Proteins in mouse liver crude membranes from low-fat-diet mice prepared by SP4 [1-193 of 3474]

This sample comes from male C57BL/6J mice kept on a low-fat control diet (10% of calories from fat). A crude liver membrane fraction was isolated by differential centrifugation and solubilized in SDS. Proteins were then captured by solvent precipitation onto silica beads (SP4), washed, and digested with trypsin. SP4 is a bead-based cleanup that retains soluble and membrane proteins alike.

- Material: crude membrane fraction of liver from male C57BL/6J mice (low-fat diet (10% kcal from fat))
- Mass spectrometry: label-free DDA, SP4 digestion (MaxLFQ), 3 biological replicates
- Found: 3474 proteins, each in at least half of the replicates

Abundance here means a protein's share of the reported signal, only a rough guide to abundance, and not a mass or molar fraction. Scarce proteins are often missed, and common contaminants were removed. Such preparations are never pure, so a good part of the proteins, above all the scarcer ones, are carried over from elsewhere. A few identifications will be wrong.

{"gene": "Hba", "name": "Hemoglobin subunit alpha", "share (%)": 3.8, "detected_in": "3/3", "known_location": ""}
{"gene": "Gsta3", "name": "Glutathione S-transferase A3", "share (%)": 2.1, "detected_in": "3/3", "known_location": "cytoplasm"}
{"gene": "Fabp1", "name": "Fatty acid-binding protein, liver", "share (%)": 2, "detected_in": "3/3", "known_location": "cytoplasm"}
{"gene": "H2bc9", "name": "Histone H2B type 1-H", "share (%)": 1.9, "detected_in": "3/3", "known_location": "nucleus and chromosome"}
{"gene": "Cps1", "name": "Carbamoyl-phosphate synthase [ammonia], mitochondrial", "share (%)": 1.7, "detected_in": "3/3", "known_location": "mitochondrion and nucleus"}
{"gene": "H4c1", "name": "Histone H4", "share (%)": 1.3, "detected_in": "3/3", "known_location": "nucleus and chromosome"}
{"gene": "Aldob", "name": "Fructose-bisphosphate aldolase B", "share (%)": 1.3, "detected_in": "3/3", "known_location": "cytoplasm and cytosol"}
{"gene": "Bhmt", "name": "Betaine--homocysteine S-methyltransferase 1", "share (%)": 1.3, "detected_in": "3/3", "known_location": "cytoplasm and cytosol"}
{"gene": "Actb", "name": "Actin, cytoplasmic 1", "share (%)": 1.3, "detected_in": "3/3", "known_location": "cytoplasm and cytoskeleton"}
{"gene": "Atp5f1b", "name": "ATP synthase F(1) complex catalytic subunit beta, mitochondrial", "share (%)": 1.2, "detected_in": "3/3", "known_location": "mitochondrion"}
{"gene": "Hbb-b1", "name": "Hemoglobin subunit beta-1", "share (%)": 1.1, "detected_in": "3/3", "known_location": ""}
{"gene": "H3-5", "name": "Histone H3.3C", "share (%)": 1.1, "detected_in": "3/3", "known_location": "nucleus and chromosome"}
{"gene": "Atp5f1a", "name": "ATP synthase F(1) complex subunit alpha, mitochondrial", "share (%)": 1.1, "detected_in": "3/3", "known_location": "mitochondrion and cell membrane"}
{"gene": "Ass1", "name": "Argininosuccinate synthase", "share (%)": 1, "detected_in": "3/3", "known_location": "cytoplasm and cytosol"}
{"gene": "Gapdh", "name": "Glyceraldehyde-3-phosphate dehydrogenase", "share (%)": 1, "detected_in": "3/3", "known_location": "cytoplasm and cytosol"}
{"gene": "Gstm1", "name": "Glutathione S-transferase Mu 1", "share (%)": 1, "detected_in": "3/3", "known_location": "cytoplasm"}
{"gene": "Eef1a1", "name": "Elongation factor 1-alpha 1", "share (%)": 0.96, "detected_in": "3/3", "known_location": "cytoplasm and nucleus"}
{"gene": "H2ac20", "name": "Histone H2A type 2-C", "share (%)": 0.95, "detected_in": "3/3", "known_location": "nucleus and chromosome"}
{"gene": "Gstp1", "name": "Glutathione S-transferase P 1", "share (%)": 0.91, "detected_in": "3/3", "known_location": "cytoplasm and mitochondrion"}
{"gene": "Adh1", "name": "Alcohol dehydrogenase 1", "share (%)": 0.89, "detected_in": "3/3", "known_location": "cytoplasm"}
{"gene": "Ca3", "name": "Carbonic anhydrase 3", "share (%)": 0.82, "detected_in": "3/3", "known_location": "cytoplasm"}
{"gene": "H2az1", "name": "Histone H2A.Z", "share (%)": 0.8, "detected_in": "3/3", "known_location": "nucleus and chromosome"}
{"gene": "Alb", "name": "Albumin", "share (%)": 0.77, "detected_in": "3/3", "known_location": "secreted"}
{"gene": "Sod1", "name": "Superoxide dismutase [Cu-Zn]", "share (%)": 0.73, "detected_in": "3/3", "known_location": "cytoplasm and nucleus"}
{"gene": "Hmgcs2", "name": "Hydroxymethylglutaryl-CoA synthase, mitochondrial", "share (%)": 0.68, "detected_in": "3/3", "known_location": "mitochondrion"}
{"gene": "Glud1", "name": "Glutamate dehydrogenase 1, mitochondrial", "share (%)": 0.67, "detected_in": "3/3", "known_location": "mitochondrion and endoplasmic reticulum"}
{"gene": "Acaa2", "name": "3-ketoacyl-CoA thiolase, mitochondrial", "share (%)": 0.63, "detected_in": "3/3", "known_location": "mitochondrion"}
{"gene": "Slc25a5", "name": "ADP/ATP translocase 2", "share (%)": 0.62, "detected_in": "3/3", "known_location": "mitochondrion and membrane"}
{"gene": "Aldh1a1", "name": "Aldehyde dehydrogenase 1A1", "share (%)": 0.6, "detected_in": "3/3", "known_location": "cytoplasm and cytosol"}
{"gene": "Dbi", "name": "Acyl-CoA-binding protein", "share (%)": 0.58, "detected_in": "3/3", "known_location": "endoplasmic reticulum and Golgi"}
{"gene": "Glul", "name": "Glutamine synthetase", "share (%)": 0.52, "detected_in": "3/3", "known_location": "cytoplasm and cytosol"}
{"gene": "Uox", "name": "Uricase", "share (%)": 0.52, "detected_in": "3/3", "known_location": "peroxisome and mitochondrion"}
{"gene": "Aldh2", "name": "Aldehyde dehydrogenase, mitochondrial", "share (%)": 0.51, "detected_in": "3/3", "known_location": "mitochondrion"}
{"gene": "Cyb5a", "name": "Cytochrome b5", "share (%)": 0.5, "detected_in": "3/3", "known_location": "endoplasmic reticulum and microsome membrane"}
{"gene": "Eno1", "name": "Alpha-enolase", "share (%)": 0.48, "detected_in": "3/3", "known_location": "cytoplasm and cell membrane"}
{"gene": "Fbp1", "name": "Fructose-1,6-bisphosphatase 1", "share (%)": 0.47, "detected_in": "3/3", "known_location": ""}
{"gene": "Mgst1", "name": "Microsomal glutathione S-transferase 1", "share (%)": 0.46, "detected_in": "3/3", "known_location": "endoplasmic reticulum and mitochondrion"}
{"gene": "Sord", "name": "Sorbitol dehydrogenase", "share (%)": 0.44, "detected_in": "3/3", "known_location": "mitochondrion and cell projection"}
{"gene": "Cat", "name": "Catalase", "share (%)": 0.44, "detected_in": "3/3", "known_location": "peroxisome"}
{"gene": "Arg1", "name": "Arginase-1", "share (%)": 0.44, "detected_in": "3/3", "known_location": "cytoplasm and cytoplasmic granule"}
{"gene": "Scp2", "name": "Sterol carrier protein 2", "share (%)": 0.4, "detected_in": "3/3", "known_location": "cytoplasm and peroxisome"}
{"gene": "Ahcy", "name": "Adenosylhomocysteinase", "share (%)": 0.39, "detected_in": "3/3", "known_location": "cytoplasm and melanosome"}
{"gene": "Prdx1", "name": "Peroxiredoxin-1", "share (%)": 0.36, "detected_in": "3/3", "known_location": "cytoplasm"}
{"gene": "Mat1a", "name": "S-adenosylmethionine synthase isoform type-1", "share (%)": 0.36, "detected_in": "3/3", "known_location": ""}
{"gene": "Akr1c6", "name": "Estradiol 17 beta-dehydrogenase 5", "share (%)": 0.33, "detected_in": "3/3", "known_location": ""}
{"gene": "Acaa1b", "name": "3-ketoacyl-CoA thiolase B, peroxisomal", "share (%)": 0.33, "detected_in": "3/3", "known_location": "peroxisome"}
{"gene": "Mtco2", "name": "Cytochrome c oxidase subunit 2", "share (%)": 0.3, "detected_in": "3/3", "known_location": "mitochondrion"}
{"gene": "Rida", "name": "2-iminobutanoate/2-iminopropanoate deaminase", "share (%)": 0.3, "detected_in": "3/3", "known_location": "cytoplasm and nucleus"}
{"gene": "Rgn", "name": "Regucalcin", "share (%)": 0.29, "detected_in": "3/3", "known_location": "cytoplasm"}
{"gene": "Hspd1", "name": "60 kDa heat shock protein, mitochondrial", "share (%)": 0.29, "detected_in": "3/3", "known_location": "mitochondrion"}
{"gene": "Ugt2b17", "name": "UDP-glucuronosyltransferase 2B17", "share (%)": 0.29, "detected_in": "3/3", "known_location": "endoplasmic reticulum"}
{"gene": "Ppia", "name": "Peptidyl-prolyl cis-trans isomerase A", "share (%)": 0.28, "detected_in": "3/3", "known_location": "cytoplasm and secreted"}
{"gene": "Ldha", "name": "L-lactate dehydrogenase A chain", "share (%)": 0.28, "detected_in": "3/3", "known_location": "cytoplasm"}
{"gene": "Ddt", "name": "D-dopachrome decarboxylase", "share (%)": 0.28, "detected_in": "3/3", "known_location": "cytoplasm"}
{"gene": "Gnmt", "name": "Glycine N-methyltransferase", "share (%)": 0.28, "detected_in": "3/3", "known_location": "cytoplasm"}
{"gene": "Mdh2", "name": "Malate dehydrogenase, mitochondrial", "share (%)": 0.27, "detected_in": "3/3", "known_location": "mitochondrion"}
{"gene": "Otc", "name": "Ornithine transcarbamylase, mitochondrial", "share (%)": 0.27, "detected_in": "3/3", "known_location": "mitochondrion"}
{"gene": "Got2", "name": "Aspartate aminotransferase, mitochondrial", "share (%)": 0.27, "detected_in": "3/3", "known_location": "mitochondrion and cell membrane"}
{"gene": "Etfb", "name": "Electron transfer flavoprotein subunit beta", "share (%)": 0.26, "detected_in": "3/3", "known_location": "mitochondrion"}
{"gene": "Mdh1", "name": "Malate dehydrogenase, cytoplasmic", "share (%)": 0.26, "detected_in": "3/3", "known_location": "cytoplasm and cytosol"}
{"gene": "Ehhadh", "name": "Peroxisomal bifunctional enzyme", "share (%)": 0.25, "detected_in": "3/3", "known_location": "peroxisome"}
{"gene": "Acta2", "name": "Actin, aortic smooth muscle", "share (%)": 0.25, "detected_in": "3/3", "known_location": "cytoplasm and cytoskeleton"}
{"gene": "Hspa5", "name": "Endoplasmic reticulum chaperone BiP", "share (%)": 0.25, "detected_in": "3/3", "known_location": "endoplasmic reticulum and melanosome"}
{"gene": "Cyp2e1", "name": "Cytochrome P450 2E1", "share (%)": 0.25, "detected_in": "3/3", "known_location": "endoplasmic reticulum and microsome membrane"}
{"gene": "Hadha", "name": "Trifunctional enzyme subunit alpha, mitochondrial", "share (%)": 0.25, "detected_in": "3/3", "known_location": "mitochondrion"}
{"gene": "Pc", "name": "Pyruvate carboxylase, mitochondrial", "share (%)": 0.24, "detected_in": "3/3", "known_location": "mitochondrion"}
{"gene": "P4hb", "name": "Protein disulfide-isomerase", "share (%)": 0.24, "detected_in": "3/3", "known_location": "endoplasmic reticulum and melanosome"}
{"gene": "Hspa8", "name": "Heat shock cognate 71 kDa protein", "share (%)": 0.24, "detected_in": "3/3", "known_location": "cytoplasm and melanosome"}
{"gene": "Hadh", "name": "Hydroxyacyl-coenzyme A dehydrogenase, mitochondrial", "share (%)": 0.24, "detected_in": "3/3", "known_location": "mitochondrion and nucleus"}
{"gene": "Acox1", "name": "Peroxisomal acyl-coenzyme A oxidase 1", "share (%)": 0.23, "detected_in": "3/3", "known_location": "peroxisome"}
{"gene": "Krt18", "name": "Keratin, type I cytoskeletal 18", "share (%)": 0.23, "detected_in": "3/3", "known_location": "nucleus and cytoplasm"}
{"gene": "Acsl1", "name": "Long-chain-fatty-acid--CoA ligase 1", "share (%)": 0.22, "detected_in": "3/3", "known_location": "mitochondrion and peroxisome"}
{"gene": "Tpi1", "name": "Triosephosphate isomerase", "share (%)": 0.22, "detected_in": "3/3", "known_location": "cytoplasm"}
{"gene": "Etfa", "name": "Electron transfer flavoprotein subunit alpha, mitochondrial", "share (%)": 0.22, "detected_in": "3/3", "known_location": "mitochondrion"}
{"gene": "Aldh1l1", "name": "Cytosolic 10-formyltetrahydrofolate dehydrogenase", "share (%)": 0.21, "detected_in": "3/3", "known_location": "cytoplasm and cytosol"}
{"gene": "Ces1d", "name": "Carboxylesterase 1D", "share (%)": 0.21, "detected_in": "3/3", "known_location": "endoplasmic reticulum and cytoplasm"}
{"gene": "Cox5b", "name": "Cytochrome c oxidase subunit 5B, mitochondrial", "share (%)": 0.21, "detected_in": "3/3", "known_location": "mitochondrion"}
{"gene": "Krt8", "name": "Keratin, type II cytoskeletal 8", "share (%)": 0.2, "detected_in": "3/3", "known_location": "cytoplasm and nucleus"}
{"gene": "Gpx1", "name": "Glutathione peroxidase 1", "share (%)": 0.2, "detected_in": "3/3", "known_location": "cytoplasm and mitochondrion"}
{"gene": "H1-2", "name": "Histone H1.2", "share (%)": 0.2, "detected_in": "3/3", "known_location": "nucleus and chromosome"}
{"gene": "Cox4i1", "name": "Cytochrome c oxidase subunit 4 isoform 1, mitochondrial", "share (%)": 0.2, "detected_in": "3/3", "known_location": "mitochondrion"}
{"gene": "Cox5a", "name": "Cytochrome c oxidase subunit 5A, mitochondrial", "share (%)": 0.19, "detected_in": "3/3", "known_location": "mitochondrion"}
{"gene": "H1-4", "name": "Histone H1.4", "share (%)": 0.19, "detected_in": "3/3", "known_location": "nucleus and chromosome"}
{"gene": "Cox6a1", "name": "Cytochrome c oxidase subunit 6A1, mitochondrial", "share (%)": 0.19, "detected_in": "3/3", "known_location": "mitochondrion"}
{"gene": "Hadhb", "name": "Trifunctional enzyme subunit beta, mitochondrial", "share (%)": 0.19, "detected_in": "3/3", "known_location": "mitochondrion and endoplasmic reticulum"}
{"gene": "Tkfc", "name": "Triokinase/FMN cyclase", "share (%)": 0.19, "detected_in": "3/3", "known_location": ""}
{"gene": "Nme2", "name": "Nucleoside diphosphate kinase B", "share (%)": 0.19, "detected_in": "3/3", "known_location": "cytoplasm and cell projection"}
{"gene": "Rdh7", "name": "Retinol dehydrogenase 7", "share (%)": 0.19, "detected_in": "3/3", "known_location": "microsome and endoplasmic reticulum"}
{"gene": "Fasn", "name": "Fatty acid synthase", "share (%)": 0.19, "detected_in": "3/3", "known_location": "cytoplasm and melanosome"}
{"gene": "Acat1", "name": "Acetyl-CoA acetyltransferase, mitochondrial", "share (%)": 0.19, "detected_in": "3/3", "known_location": "mitochondrion"}
{"gene": "Fmo5", "name": "Flavin-containing monooxygenase 5", "share (%)": 0.18, "detected_in": "3/3", "known_location": "microsome membrane and endoplasmic reticulum"}
{"gene": "Atp5f1c", "name": "ATP synthase F(1) complex subunit gamma, mitochondrial", "share (%)": 0.18, "detected_in": "3/3", "known_location": "mitochondrion"}
{"gene": "Pgk1", "name": "Phosphoglycerate kinase 1", "share (%)": 0.18, "detected_in": "3/3", "known_location": "cytoplasm and cytosol"}
{"gene": "Uqcrc2", "name": "Cytochrome b-c1 complex subunit 2, mitochondrial", "share (%)": 0.18, "detected_in": "3/3", "known_location": "mitochondrion"}
{"gene": "Ugt1a1", "name": "UDP-glucuronosyltransferase 1A1", "share (%)": 0.18, "detected_in": "3/3", "known_location": "endoplasmic reticulum"}
{"gene": "Atp5me", "name": "ATP synthase F(0) complex subunit e, mitochondrial", "share (%)": 0.18, "detected_in": "3/3", "known_location": "mitochondrion"}
{"gene": "Fah", "name": "Fumarylacetoacetase", "share (%)": 0.18, "detected_in": "3/3", "known_location": ""}
{"gene": "Idh1", "name": "Isocitrate dehydrogenase [NADP] cytoplasmic", "share (%)": 0.18, "detected_in": "3/3", "known_location": "cytoplasm and cytosol"}
{"gene": "Ephx2", "name": "Bifunctional epoxide hydrolase 2", "share (%)": 0.17, "detected_in": "3/3", "known_location": "cytoplasm and peroxisome"}
{"gene": "Decr1", "name": "2,4-dienoyl-CoA reductase [(3E)-enoyl-CoA-producing], mitochondrial", "share (%)": 0.17, "detected_in": "3/3", "known_location": "mitochondrion"}
{"gene": "Atp5f1d", "name": "ATP synthase F(1) complex subunit delta, mitochondrial", "share (%)": 0.17, "detected_in": "3/3", "known_location": "mitochondrion"}
{"gene": "Atp5po", "name": "ATP synthase peripheral stalk subunit OSCP, mitochondrial", "share (%)": 0.17, "detected_in": "3/3", "known_location": "mitochondrion"}
{"gene": "Adk", "name": "Adenosine kinase", "share (%)": 0.16, "detected_in": "3/3", "known_location": "nucleus and cytoplasm"}
{"gene": "Hspe1", "name": "10 kDa heat shock protein, mitochondrial", "share (%)": 0.16, "detected_in": "3/3", "known_location": "mitochondrion"}
{"gene": "Haao", "name": "3-hydroxyanthranilate 3,4-dioxygenase", "share (%)": 0.16, "detected_in": "3/3", "known_location": "cytoplasm and cytosol"}
{"gene": "Prdx6", "name": "Peroxiredoxin-6", "share (%)": 0.16, "detected_in": "3/3", "known_location": "cytoplasm and lysosome"}
{"gene": "Hpd", "name": "4-hydroxyphenylpyruvate dioxygenase", "share (%)": 0.16, "detected_in": "3/3", "known_location": "cytoplasm and endoplasmic reticulum"}
{"gene": "Atp5mf", "name": "ATP synthase F(0) complex subunit f, mitochondrial", "share (%)": 0.15, "detected_in": "3/3", "known_location": "mitochondrion"}
{"gene": "Rps20", "name": "Small ribosomal subunit protein uS10", "share (%)": 0.15, "detected_in": "3/3", "known_location": "cytoplasm"}
{"gene": "Ptms", "name": "Parathymosin", "share (%)": 0.15, "detected_in": "3/3", "known_location": ""}
{"gene": "Akr1a1", "name": "Aldo-keto reductase family 1 member A1", "share (%)": 0.15, "detected_in": "3/3", "known_location": "cytoplasm and cytosol"}
{"gene": "Ces3a", "name": "Carboxylesterase 3A", "share (%)": 0.15, "detected_in": "3/3", "known_location": "endoplasmic reticulum"}
{"gene": "Pdia3", "name": "Protein disulfide-isomerase A3", "share (%)": 0.15, "detected_in": "3/3", "known_location": "endoplasmic reticulum and melanosome"}
{"gene": "Eci1", "name": "Enoyl-CoA delta isomerase 1, mitochondrial", "share (%)": 0.15, "detected_in": "3/3", "known_location": "mitochondrion"}
{"gene": "Gstz1", "name": "Maleylacetoacetate isomerase", "share (%)": 0.15, "detected_in": "3/3", "known_location": "cytoplasm"}
{"gene": "Atp5pb", "name": "ATP synthase peripheral stalk subunit b, mitochondrial", "share (%)": 0.14, "detected_in": "3/3", "known_location": "mitochondrion"}
{"gene": "Cyb5r3", "name": "NADH-cytochrome b5 reductase 3", "share (%)": 0.14, "detected_in": "3/3", "known_location": "endoplasmic reticulum and mitochondrion"}
{"gene": "Rps3a", "name": "Small ribosomal subunit protein eS1", "share (%)": 0.14, "detected_in": "3/3", "known_location": "cytoplasm and nucleus"}
{"gene": "Ephx1", "name": "Epoxide hydrolase 1", "share (%)": 0.14, "detected_in": "3/3", "known_location": "microsome membrane and endoplasmic reticulum"}
{"gene": "Sardh", "name": "Sarcosine dehydrogenase, mitochondrial", "share (%)": 0.14, "detected_in": "3/3", "known_location": "mitochondrion"}
{"gene": "Phb1", "name": "Prohibitin 1", "share (%)": 0.14, "detected_in": "3/3", "known_location": "mitochondrion and nucleus"}
{"gene": "Slc25a3", "name": "Solute carrier family 25 member 3", "share (%)": 0.14, "detected_in": "3/3", "known_location": "mitochondrion"}
{"gene": "Bdh1", "name": "D-beta-hydroxybutyrate dehydrogenase, mitochondrial", "share (%)": 0.14, "detected_in": "3/3", "known_location": "mitochondrion"}
{"gene": "Cox6c", "name": "Cytochrome c oxidase subunit 6C", "share (%)": 0.14, "detected_in": "3/3", "known_location": "mitochondrion"}
{"gene": "Apoa1", "name": "Apolipoprotein A-I", "share (%)": 0.14, "detected_in": "3/3", "known_location": "secreted"}
{"gene": "Tuba4a", "name": "Tubulin alpha-4A chain", "share (%)": 0.14, "detected_in": "3/3", "known_location": "cytoplasm and cytoskeleton"}
{"gene": "Cyb5b", "name": "Cytochrome b5 type B", "share (%)": 0.13, "detected_in": "3/3", "known_location": "mitochondrion"}
{"gene": "Tkt", "name": "Transketolase", "share (%)": 0.13, "detected_in": "3/3", "known_location": ""}
{"gene": "Cyp2d26", "name": "Cytochrome P450 2D26", "share (%)": 0.13, "detected_in": "3/3", "known_location": "endoplasmic reticulum and microsome membrane"}
{"gene": "Cycs", "name": "Cytochrome c, somatic", "share (%)": 0.13, "detected_in": "3/3", "known_location": "mitochondrion"}
{"gene": "Hgd", "name": "Homogentisate 1,2-dioxygenase", "share (%)": 0.13, "detected_in": "3/3", "known_location": ""}
{"gene": "Sdha", "name": "Succinate dehydrogenase [ubiquinone] flavoprotein subunit, mitochondrial", "share (%)": 0.13, "detected_in": "3/3", "known_location": "mitochondrion"}
{"gene": "Ndufa4", "name": "Cytochrome c oxidase subunit NDUFA4", "share (%)": 0.13, "detected_in": "3/3", "known_location": "mitochondrion"}
{"gene": "Atp5pd", "name": "ATP synthase peripheral stalk subunit d, mitochondrial", "share (%)": 0.13, "detected_in": "3/3", "known_location": "mitochondrion"}
{"gene": "Suclg1", "name": "Succinate--CoA ligase [ADP/GDP-forming] subunit alpha, mitochondrial", "share (%)": 0.13, "detected_in": "3/3", "known_location": "mitochondrion"}
{"gene": "Dnase1", "name": "Deoxyribonuclease-1", "share (%)": 0.13, "detected_in": "3/3", "known_location": "secreted and zymogen granule"}
{"gene": "Rps25", "name": "Small ribosomal subunit protein eS25", "share (%)": 0.13, "detected_in": "3/3", "known_location": "cytoplasm"}
{"gene": "Tubb4b", "name": "Tubulin beta-4B chain", "share (%)": 0.13, "detected_in": "3/3", "known_location": "cytoplasm and cytoskeleton"}
{"gene": "Phb2", "name": "Prohibitin-2", "share (%)": 0.13, "detected_in": "3/3", "known_location": "mitochondrion and cytoplasm"}
{"gene": "Hsp90ab1", "name": "Heat shock protein HSP 90-beta", "share (%)": 0.12, "detected_in": "3/3", "known_location": "cytoplasm and melanosome"}
{"gene": "Tuba1c", "name": "Tubulin alpha-1C chain", "share (%)": 0.12, "detected_in": "3/3", "known_location": "cytoplasm and cytoskeleton"}
{"gene": "Nipsnap1", "name": "Protein NipSnap homolog 1", "share (%)": 0.12, "detected_in": "3/3", "known_location": "mitochondrion"}
{"gene": "Pgrmc1", "name": "Membrane-associated progesterone receptor component 1", "share (%)": 0.12, "detected_in": "3/3", "known_location": "microsome membrane and endoplasmic reticulum"}
{"gene": "Rpl14", "name": "Large ribosomal subunit protein eL14", "share (%)": 0.12, "detected_in": "3/3", "known_location": "cytoplasm"}
{"gene": "Ak2", "name": "Adenylate kinase 2, mitochondrial", "share (%)": 0.12, "detected_in": "3/3", "known_location": "mitochondrion"}
{"gene": "Asl", "name": "Argininosuccinate lyase", "share (%)": 0.12, "detected_in": "3/3", "known_location": ""}
{"gene": "Rpl7a", "name": "Large ribosomal subunit protein eL8", "share (%)": 0.12, "detected_in": "3/3", "known_location": "cytoplasm"}
{"gene": "Uqcrc1", "name": "Cytochrome b-c1 complex subunit 1, mitochondrial", "share (%)": 0.12, "detected_in": "3/3", "known_location": "mitochondrion"}
{"gene": "H1-0", "name": "Histone H1.0", "share (%)": 0.12, "detected_in": "3/3", "known_location": "nucleus and chromosome"}
{"gene": "Aldh3a2", "name": "Aldehyde dehydrogenase family 3 member A2", "share (%)": 0.12, "detected_in": "3/3", "known_location": "membrane and microsome membrane"}
{"gene": "Blvrb", "name": "Flavin reductase (NADPH)", "share (%)": 0.12, "detected_in": "3/3", "known_location": "cytoplasm"}
{"gene": "Hsd17b4", "name": "Peroxisomal multifunctional enzyme type 2", "share (%)": 0.12, "detected_in": "3/3", "known_location": "peroxisome"}
{"gene": "Rpsa", "name": "Small ribosomal subunit protein uS2", "share (%)": 0.12, "detected_in": "3/3", "known_location": "cell membrane and cytoplasm"}
{"gene": "Tmt1b", "name": "Thiol S-methyltransferase TMT1B", "share (%)": 0.11, "detected_in": "3/3", "known_location": "endoplasmic reticulum and lipid droplet"}
{"gene": "Prdx4", "name": "Peroxiredoxin-4", "share (%)": 0.11, "detected_in": "3/3", "known_location": "cytoplasm and endoplasmic reticulum"}
{"gene": "Rps8", "name": "Small ribosomal subunit protein eS8", "share (%)": 0.11, "detected_in": "3/3", "known_location": "cytoplasm and membrane"}
{"gene": "Mgmt", "name": "Methylated-DNA--protein-cysteine methyltransferase", "share (%)": 0.11, "detected_in": "2/3", "known_location": "nucleus"}
{"gene": "Tst", "name": "Thiosulfate sulfurtransferase", "share (%)": 0.11, "detected_in": "3/3", "known_location": "mitochondrion"}
{"gene": "Aldh6a1", "name": "Methylmalonate-semialdehyde/malonate-semialdehyde dehydrogenase [acylating], mitochondrial", "share (%)": 0.11, "detected_in": "3/3", "known_location": "mitochondrion"}
{"gene": "Rpl18", "name": "Large ribosomal subunit protein eL18", "share (%)": 0.11, "detected_in": "3/3", "known_location": "cytoplasm and cytosol"}
{"gene": "Aldh4a1", "name": "Delta-1-pyrroline-5-carboxylate dehydrogenase, mitochondrial", "share (%)": 0.11, "detected_in": "3/3", "known_location": "mitochondrion"}
{"gene": "Rpl35", "name": "Large ribosomal subunit protein uL29", "share (%)": 0.11, "detected_in": "3/3", "known_location": "cytoplasm"}
{"gene": "Ugp2", "name": "UTP--glucose-1-phosphate uridylyltransferase", "share (%)": 0.11, "detected_in": "3/3", "known_location": "cytoplasm"}
{"gene": "Pcbd1", "name": "Pterin-4-alpha-carbinolamine dehydratase", "share (%)": 0.11, "detected_in": "3/3", "known_location": "cytoplasm and nucleus"}
{"gene": "Ywhag", "name": "14-3-3 protein gamma", "share (%)": 0.11, "detected_in": "3/3", "known_location": "cytoplasm and cytosol"}
{"gene": "Rps15", "name": "Small ribosomal subunit protein uS19", "share (%)": 0.11, "detected_in": "3/3", "known_location": "cytoplasm"}
{"gene": "Cox6b1", "name": "Cytochrome c oxidase subunit 6B1", "share (%)": 0.11, "detected_in": "3/3", "known_location": "mitochondrion"}
{"gene": "Atp5f1e", "name": "ATP synthase F(1) complex subunit epsilon, mitochondrial", "share (%)": 0.11, "detected_in": "3/3", "known_location": "mitochondrion"}
{"gene": "Rplp2", "name": "Large ribosomal subunit protein P2", "share (%)": 0.11, "detected_in": "3/3", "known_location": ""}
{"gene": "Rps18", "name": "Small ribosomal subunit protein uS13", "share (%)": 0.11, "detected_in": "3/3", "known_location": "cytoplasm"}
{"gene": "Cyp4a14", "name": "Cytochrome P450 4A14", "share (%)": 0.1, "detected_in": "3/3", "known_location": "endoplasmic reticulum and microsome membrane"}
{"gene": "Rpl8", "name": "Large ribosomal subunit protein uL2", "share (%)": 0.1, "detected_in": "3/3", "known_location": "cytoplasm"}
{"gene": "Aco2", "name": "Aconitate hydratase, mitochondrial", "share (%)": 0.1, "detected_in": "3/3", "known_location": "mitochondrion"}
{"gene": "Rps4x", "name": "Small ribosomal subunit protein eS4", "share (%)": 0.1, "detected_in": "3/3", "known_location": "cytoplasm and nucleus"}
{"gene": "Acadm", "name": "Medium-chain specific acyl-CoA dehydrogenase, mitochondrial", "share (%)": 0.1, "detected_in": "3/3", "known_location": "mitochondrion"}
{"gene": "Cyc1", "name": "Cytochrome c1, heme protein, mitochondrial", "share (%)": 0.1, "detected_in": "3/3", "known_location": "mitochondrion"}
{"gene": "Psma1", "name": "Proteasome subunit alpha type-1", "share (%)": 0.1, "detected_in": "3/3", "known_location": "cytoplasm and nucleus"}
{"gene": "Hspa9", "name": "Stress-70 protein, mitochondrial", "share (%)": 0.1, "detected_in": "3/3", "known_location": "mitochondrion and nucleus"}
{"gene": "Vdac1", "name": "Non-selective voltage-gated ion channel VDAC1", "share (%)": 0.1, "detected_in": "3/3", "known_location": "mitochondrion and cell membrane"}
{"gene": "Cyp2d9", "name": "Cytochrome P450 2D9", "share (%)": 0.1, "detected_in": "3/3", "known_location": "endoplasmic reticulum and microsome membrane"}
{"gene": "Pygl", "name": "Glycogen phosphorylase, liver form", "share (%)": 0.1, "detected_in": "3/3", "known_location": "cytoplasm and cytosol"}
{"gene": "Echs1", "name": "Enoyl-CoA hydratase, mitochondrial", "share (%)": 0.1, "detected_in": "3/3", "known_location": "mitochondrion"}
{"gene": "Rpl13", "name": "Large ribosomal subunit protein eL13", "share (%)": 0.099, "detected_in": "3/3", "known_location": "cytoplasm"}
{"gene": "Etfdh", "name": "Electron transfer flavoprotein-ubiquinone oxidoreductase, mitochondrial", "share (%)": 0.099, "detected_in": "3/3", "known_location": "mitochondrion"}
{"gene": "Rpl27", "name": "Large ribosomal subunit protein eL27", "share (%)": 0.098, "detected_in": "3/3", "known_location": "cytoplasm and cytosol"}
{"gene": "Gulo", "name": "L-gulonolactone oxidase", "share (%)": 0.098, "detected_in": "3/3", "known_location": "microsome membrane and endoplasmic reticulum"}
{"gene": "Rpl29", "name": "Large ribosomal subunit protein eL29", "share (%)": 0.098, "detected_in": "3/3", "known_location": "cytoplasm"}
{"gene": "Rpl5", "name": "Large ribosomal subunit protein uL18", "share (%)": 0.097, "detected_in": "3/3", "known_location": "cytoplasm and nucleus"}
{"gene": "Hsd11b1", "name": "11-beta-hydroxysteroid dehydrogenase 1", "share (%)": 0.097, "detected_in": "3/3", "known_location": "endoplasmic reticulum"}
{"gene": "Selenbp1", "name": "Methanethiol oxidase", "share (%)": 0.097, "detected_in": "3/3", "known_location": "nucleus and cytoplasm"}
{"gene": "Acat2", "name": "Acetyl-CoA acetyltransferase, cytosolic", "share (%)": 0.097, "detected_in": "3/3", "known_location": "cytoplasm and cytosol"}
{"gene": "Pgam1", "name": "Phosphoglycerate mutase 1", "share (%)": 0.096, "detected_in": "3/3", "known_location": ""}
{"gene": "Pklr", "name": "Pyruvate kinase PKLR", "share (%)": 0.096, "detected_in": "3/3", "known_location": ""}

Hemoglobin alpha ranks first, so blood remained in the tissue. After it come liver metabolic enzymes such as Gsta3, Fabp1, Cps1, Aldob and Bhmt, along with core histones. Membrane proteins such as ATP synthase subunits, the ADP/ATP translocase Slc25a5, Mgst1 and cytochrome b5 are present, but soluble cytosolic proteins make up much of the top of the list.